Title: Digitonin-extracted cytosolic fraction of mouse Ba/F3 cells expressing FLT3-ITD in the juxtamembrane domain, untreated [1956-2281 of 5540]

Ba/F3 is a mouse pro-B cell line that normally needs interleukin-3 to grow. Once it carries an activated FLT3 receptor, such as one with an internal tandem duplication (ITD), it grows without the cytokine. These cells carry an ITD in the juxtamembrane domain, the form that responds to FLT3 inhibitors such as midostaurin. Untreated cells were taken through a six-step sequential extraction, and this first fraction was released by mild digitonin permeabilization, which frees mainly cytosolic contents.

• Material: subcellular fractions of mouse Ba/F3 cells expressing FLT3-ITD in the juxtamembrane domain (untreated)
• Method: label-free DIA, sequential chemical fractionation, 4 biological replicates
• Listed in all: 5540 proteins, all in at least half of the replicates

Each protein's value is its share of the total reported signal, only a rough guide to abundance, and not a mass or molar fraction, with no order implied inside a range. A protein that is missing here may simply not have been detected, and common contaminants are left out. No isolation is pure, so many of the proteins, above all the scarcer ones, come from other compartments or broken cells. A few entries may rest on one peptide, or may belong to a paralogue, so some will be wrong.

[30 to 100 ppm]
Aasdhppt: usual location: cytoplasm and cytosol; Acat1: usual location: mitochondrion; Acp6: usual location: mitochondrion; Agfg2; Ago2: usual location: cytoplasm and p-body; Akap13: usual location: cytoplasm and cytosol; Akt1: usual location: cytoplasm and nucleus; Akt2: usual location: cytoplasm and nucleus; Aldh18a1: usual location: mitochondrion; Aldh7a1: usual location: cytoplasm and cytosol; Alkbh3: usual location: nucleus and cytoplasm; Ankrd10; Ankrd52; Anxa3; Ap1g2: usual location: Golgi and cytoplasmic vesicle membrane; Ap3m1: usual location: Golgi and cytoplasmic vesicle membrane; Apip: usual location: cytoplasm; Aqr: usual location: nucleus and nucleoplasm; Arhgap45: usual location: cytoplasm and cell projection; Armc6.
Arrdc1: usual location: cell membrane; Asb6: usual location: cytoplasm; Atg7: usual location: cytoplasm and preautophagosomal structure; Atp2a3: usual location: endoplasmic reticulum and sarcoplasmic reticulum membrane; Atp6v1c1: usual location: cytoplasmic vesicle and secretory vesicle; Atxn2: usual location: cytoplasm; Bclaf1: usual location: cytoplasm and nucleus; Bin3: usual location: cytoplasm and cytoskeleton; Bsg: usual location: cell membrane and photoreceptor inner segment; Btk: usual location: cytoplasm and cell membrane; Bub1b: usual location: cytoplasm and nucleus; C3: usual location: secreted and cell surface; Cbl: usual location: cytoplasm and cell membrane; Ccdc88b: usual location: membrane and cytoplasm; Cdc20: usual location: cytoplasm and cytoskeleton; Cdk2: usual location: cytoplasm and cytoskeleton; Cdv3: usual location: cytoplasm; Cep131: usual location: cytoplasm and cytoskeleton; Cetn2: usual location: cytoplasm and cytoskeleton; Cfdp1: usual location: chromosome and centromere.
Chac2: usual location: cytoplasm and cytosol; Chaf1b: usual location: nucleus and cytoplasm; Chka: usual location: cytoplasm and cytosol; Ciao1: usual location: cytoplasm; Clasp1: usual location: cytoplasm and cytoskeleton; Clasp2: usual location: cytoplasm and cytoskeleton; Clip1: usual location: cytoplasm and cytoskeleton; Clip2: usual location: cytoplasm and cytoskeleton; Cln5: usual location: lysosome and membrane; Clp1: usual location: nucleus; Cog5: usual location: cytoplasm and cytosol; Cog7: usual location: Golgi; Commd8: usual location: cytoplasm and nucleus; Comt: usual location: cytoplasm and cell membrane; Cox15: usual location: mitochondrion; Cpne3: usual location: nucleus and cytoplasm; Cpsf1: usual location: nucleus and nucleoplasm; Csnk1d: usual location: cytoplasm and nucleus; Cstf2: usual location: nucleus; Cstf3: usual location: nucleus.
Ctr9: usual location: nucleus; Ctu2: usual location: cytoplasm; Dapp1: usual location: cytoplasm and membrane; Dck: usual location: nucleus; Dcxr: usual location: membrane and apical cell membrane; Dennd4b: usual location: Golgi; Dffb: usual location: cytoplasm and nucleus; Dhx16; Dhx37; Diaph3: usual location: cytoplasm and nucleus; Dimt1: usual location: nucleus and nucleoplasm; Dis3l2: usual location: cytoplasm and p-body; Dlg1: usual location: cell membrane and basolateral cell membrane; Dnajc3: usual location: endoplasmic reticulum; Dnm3: usual location: cytoplasm and cytoskeleton; Dnph1: usual location: cytoplasm and nucleus; Dpcd; Dpf2: usual location: nucleus and cytoplasm; Dpp9: usual location: cytoplasm and cytosol; Dus1l: usual location: cytoplasm and nucleus.
Dusp3: usual location: nucleus and cytoplasm; Dvl2: usual location: cell membrane and cytoplasm; Dyrk1a: usual location: nucleus; Edf1: usual location: cytoplasm and nucleus; Eed: usual location: nucleus and chromosome; Eif4g3; Elob: usual location: nucleus; Eml4: usual location: cytoplasm and cytoskeleton; Etfa: usual location: mitochondrion; Etv6: usual location: nucleus; Exosc8: usual location: cytoplasm and nucleus; Faf1: usual location: nucleus; Fcho1: usual location: membrane and clathrin-coated pit; Fdps: usual location: cytoplasm; Flad1: usual location: cytoplasm; Fryl; Fto: usual location: nucleus and cytoplasm; Gan: usual location: cytoplasm and cytoskeleton; Gid4; Gipc1: usual location: cytoplasm and membrane.
Git1: usual location: cytoplasm and presynapse; Gmppa: usual location: cytoplasm; Gne: usual location: cytoplasm and cytosol; Gnl3: usual location: nucleus and nucleolus; Gsta4: usual location: cytoplasm; Gtf3c3; Hbs1l: usual location: cytoplasm; Hdac10: usual location: cytoplasm and nucleus; Heatr5b: usual location: cytoplasm and perinuclear region; Hibch: usual location: mitochondrion; Hint3: usual location: cytoplasm and nucleus; Hlcs: usual location: cytoplasm and mitochondrion; Hs1bp3; Htatsf1: usual location: nucleus and chromosome; Idh1: usual location: cytoplasm and cytosol; Idh3b; Idh3g: usual location: mitochondrion; Ints5: usual location: nucleus and cytoplasm; Iqgap2; Itch: usual location: cell membrane and cytoplasm.
Itga4: usual location: membrane; Itgal: usual location: cell membrane; Itsn2: usual location: cytoplasm; Kif2c: usual location: cytoplasm and cytoskeleton; Kpna4: usual location: cytoplasm and nucleus; Lancl1: usual location: cytoplasm and cell membrane; Lcmt1; Lgals3: usual location: cytoplasm and nucleus; Lima1: usual location: cytoplasm and cell junction; Limk2: usual location: cytoplasm and cytoskeleton; Lipa: usual location: lysosome; Lmf1: usual location: endoplasmic reticulum; Lmna: usual location: nucleus and nucleoplasm; Lrrfip1: usual location: nucleus and cytoplasm; Lsm6: usual location: cytoplasm and nucleus; Lxn: usual location: cytoplasm; Mad2l1: usual location: nucleus and chromosome; Map4k1; Mapk8: usual location: cytoplasm and nucleus; Mavs: usual location: mitochondrion and peroxisome.
Mbnl1: usual location: nucleus and cytoplasm; Mdm4: usual location: nucleus; Mecom: usual location: nucleus and cytoplasm; Med15: usual location: cytoplasm and nucleus; Med30: usual location: nucleus; Mettl16: usual location: nucleus and cytoplasm; Mief1: usual location: mitochondrion; Mnat1: usual location: nucleus; Msto1: usual location: mitochondrion and cytoplasm; Mycbp2: usual location: nucleus and cell projection; Myd88: usual location: cytoplasm and nucleus; Myo5a; N4bp2; Narf: usual location: nucleus; Ncbp2: usual location: nucleus and cytoplasm; Ncor2: usual location: nucleus; Nde1: usual location: cytoplasm and cytoskeleton; Nelfb: usual location: nucleus; Noc4l: usual location: nucleus and nucleolus; Nop10: usual location: nucleus and nucleolus.
Nr2c2ap: usual location: nucleus; Nrbp1: usual location: cytoplasm and cell cortex; Nsd2: usual location: nucleus and chromosome; Ntmt1: usual location: nucleus; Nufip1: usual location: nucleus; Nup37: usual location: chromosome and centromere; Nup58: usual location: nucleus and nuclear pore complex; Nup98: usual location: nucleus and nuclear pore complex; Pak1ip1: usual location: nucleus and nucleolus; Pank4: usual location: cytoplasm; Parg: usual location: nucleus; Pcmtd2: usual location: cytoplasm; Pctp: usual location: cytoplasm; Pdcd2: usual location: nucleus; Pdcd4: usual location: nucleus and cytoplasm; Pfdn5: usual location: nucleus; Pgm2l1: usual location: cytoplasm and cytosol; Phf23: usual location: nucleus and cytoplasm; Phkb: usual location: cell membrane; Pik3cg: usual location: cytoplasm and cell membrane.
Pld4: usual location: endoplasmic reticulum and Golgi; Plrg1: usual location: nucleus; Pno1: usual location: nucleus and nucleolus; Pole: usual location: nucleus; Polr3f: usual location: nucleus; Ppil1: usual location: nucleus; Ppil2: usual location: nucleus; Ppil3; Ppm1f; Ppp1r8: usual location: nucleus; Ppp2r5a: usual location: cytoplasm and nucleus; Ppp2r5c: usual location: nucleus and chromosome; Prepl: usual location: cytoplasm and cytosol; Prkacb: usual location: cytoplasm and cell membrane; Prkd2: usual location: cytoplasm and cell membrane; Psmb10: usual location: cytoplasm and nucleus; Ptgr2: usual location: cytoplasm; Ptpn11: usual location: cytoplasm; Ptpre: usual location: cell membrane and cytoplasm; Ptrhd1.
Pus3: usual location: nucleus; Pus7l; Pwp2: usual location: nucleus and nucleolus; Pxn: usual location: cytoplasm and cytoskeleton; Qrich1: usual location: nucleus and cytoplasm; R3hdm1; Rab11b: usual location: recycling endosome membrane and cytoplasmic vesicle; Rab27a: usual location: membrane and melanosome; Ralgapb; Ranbp9: usual location: cytoplasm and cell membrane; Rangrf: usual location: nucleus and cytoplasm; Rap1b: usual location: cell membrane and cytoplasm; Rap1gds1: usual location: cytoplasm and cytosol; Rasgrp2: usual location: cytoplasm and cytosol; Rbbp4: usual location: nucleus and chromosome; Rbm10; Rbm14: usual location: nucleus and nucleolus; Rbm28: usual location: nucleus and nucleolus; Rcor2: usual location: nucleus; Rheb: usual location: endomembrane system and lysosome.
Ripk1: usual location: cytoplasm and cell membrane; Ripor1: usual location: cytoplasm and Golgi; Rnf181; Rnf40: usual location: nucleus; Rnmt: usual location: nucleus; Rock1: usual location: cytoplasm and cytoskeleton; Rpap3; Rprd1a: usual location: nucleus; Rps6ka5: usual location: nucleus; Rps6kb2: usual location: cytoplasm and nucleus; Rpusd2; Rrm2: usual location: cytoplasm and nucleus; Rrp12: usual location: nucleus and nucleolus; Rsl24d1: usual location: nucleus and nucleolus; Rtf1: usual location: nucleus and nucleoplasm; Rtn3: usual location: endoplasmic reticulum and Golgi; Safb: usual location: nucleus; Sart1: usual location: nucleus; Sbno1: usual location: nucleus; Scrn3.
Sec16a: usual location: endoplasmic reticulum and Golgi; Setd7: usual location: nucleus and chromosome; Shc1: usual location: cytoplasm and cell junction; Ska3: usual location: cytoplasm and cytoskeleton; Skap2: usual location: cytoplasm; Smap1: usual location: cell membrane; Smndc1: usual location: nucleus and cajal body; Snap47: usual location: endomembrane system and cytoplasm; Snrpa1: usual location: nucleus; Snrpf: usual location: cytoplasm and cytosol; Snx17: usual location: cytoplasm and early endosome; Snx4: usual location: early endosome and early endosome membrane; Sord: usual location: mitochondrion and cell projection; Spc24: usual location: nucleus and chromosome; Spc25: usual location: nucleus and chromosome; Sqstm1: usual location: cytoplasmic vesicle and autophagosome; Srek1: usual location: nucleus; Srgap2: usual location: cell membrane and cell projection; Srp19: usual location: cytoplasm and nucleus; Srp68: usual location: cytoplasm and nucleus.
Srrm1: usual location: nucleus; Stat5a: usual location: cytoplasm and nucleus; Stat5b: usual location: cytoplasm and nucleus; Syf2: usual location: nucleus; Tab1: usual location: cytoplasm and cytosol; Tal1: usual location: nucleus; Tax1bp1: usual location: cytoplasm and mitochondrion; Tbcb: usual location: cytoplasm and cytoskeleton; Tbcc: usual location: cytoplasm; Tbcel: usual location: cytoplasm and cytoskeleton; Tbk1: usual location: cytoplasm; Tbl3: usual location: nucleus and nucleolus; Tcerg1: usual location: nucleus; Tcf12: usual location: nucleus; Tfe3: usual location: cytoplasm and cytosol; Tfrc: usual location: cell membrane and melanosome; Thg1l: usual location: cytoplasm and mitochondrion; Thumpd3: usual location: cytoplasm; Tkfc; Tmem9b: usual location: lysosome and early endosome membrane.
Toe1: usual location: nucleus and nucleolus; Tom1l1: usual location: Golgi and endosome membrane; Tpx2: usual location: nucleus and cytoplasm; Trim65: usual location: cytoplasm; Trmt1: usual location: mitochondrion and nucleus; Tsc22d4: usual location: nucleus and cytoplasm; Ttc33; Ttc4: usual location: nucleus and nucleoplasm; Tyw5; Ube2f; Ube4a: usual location: cytoplasm; Ubl3: usual location: cell membrane; Ubqln4: usual location: nucleus and cytoplasm; Ufsp2: usual location: endoplasmic reticulum and cytoplasm; Ugdh; Uhrf1bp1l; Uhrf2: usual location: nucleus and chromosome; Uprt: usual location: cytoplasm and nucleus; Urm1: usual location: cytoplasm; Usp19: usual location: endoplasmic reticulum.
Usp25: usual location: cytoplasm and nucleus; Vac14: usual location: endosome membrane and microsome membrane; Vav1; Vbp1: usual location: cytoplasm and nucleus; Vps35l: usual location: membrane and endosome; Vps45: usual location: Golgi and endosome membrane; Vps4a: usual location: late endosome membrane and midbody; Wasf2: usual location: cytoplasm and cytoskeleton; Wbp2: usual location: cytoplasm and nucleus; Wdr18: usual location: nucleus and nucleolus; Wdr26: usual location: cytoplasm and nucleus; Wdr33: usual location: nucleus; Wdr45: usual location: preautophagosomal structure and cytoplasm; Wdr6: usual location: cytoplasm; Wdr70; Wdr91: usual location: early endosome membrane and late endosome membrane; Wipi2: usual location: preautophagosomal structure membrane; Xab2: usual location: nucleus; Xpo7: usual location: cytoplasm and nucleus; Xrcc5: usual location: nucleus and nucleolus.
Xrn1: usual location: cytoplasm; Ythdc1: usual location: nucleus; Ythdf1: usual location: cytoplasm and p-body; Ywhab: usual location: cytoplasm and melanosome; Yy1: usual location: nucleus and cytoplasm; Zc3h14: usual location: nucleus.